# Chlorocebus sabaeus Kinesin-like protein (KIF2C) [A0A0D9S7H3]

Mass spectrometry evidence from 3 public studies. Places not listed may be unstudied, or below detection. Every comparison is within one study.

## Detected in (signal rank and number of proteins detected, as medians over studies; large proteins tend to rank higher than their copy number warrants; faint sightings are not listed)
* COS-7 cells [no. 1000 of 7900 (1 study)]
* Vero E6 cells [no. 1600 of 5100 (2 studies, 1000 to 2100)]
* Vero E6 cells (Chlorocebus sabaeus with Severe acute respiratory syndrome coronavirus 2) [no. 1700 of 5200 (2 studies, 700 to 2600)]